Title: eif3m (Eukaryotic translation initiation factor 3 subunit M), Schizosaccharomyces pombe

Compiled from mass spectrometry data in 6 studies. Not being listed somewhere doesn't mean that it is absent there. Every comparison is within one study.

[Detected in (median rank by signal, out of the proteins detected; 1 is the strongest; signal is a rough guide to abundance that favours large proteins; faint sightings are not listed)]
- cultured cells: no. 400 of 1800 (4 studies, 330 to 710)

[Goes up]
- phosphate starvation for 12 h vs phosphate-replete medium — culture medium of Schizosaccharomyces pombe cells grown in defined synthetic medium for 12 h — 2.2x (n=3)

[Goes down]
- phosphate-free medium for 4 h vs before starvation — Schizosaccharomyces pombe whole-cell lysates — 1.3x
- phosphate-free medium for 8 h vs before starvation — Schizosaccharomyces pombe whole-cell lysates — 1.7x
- phosphate-free medium for 12 h vs before starvation — Schizosaccharomyces pombe whole-cell lysates — 2x
- phosphate-free medium for 24 h vs before starvation — Schizosaccharomyces pombe whole-cell lysates — 2.4x